Title: Rhodotorula toruloides RHTO_06035 – Lysine--tRNA ligase

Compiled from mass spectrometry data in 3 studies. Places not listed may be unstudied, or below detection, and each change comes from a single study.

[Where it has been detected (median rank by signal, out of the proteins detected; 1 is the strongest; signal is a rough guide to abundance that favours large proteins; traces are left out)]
* cultured cells; #270 of 2800 (3 studies, 220 to 300)

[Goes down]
* Rhodotorula toruloides cells grown on xylose in batch bioreactors | 120 h stationary phase vs 48 h exponential phase | 1.7x (n=3)
* Rhodotorula toruloides cells grown on xylose in batch bioreactors | 168 h late stationary phase vs 48 h exponential phase | 1.7x (n=3)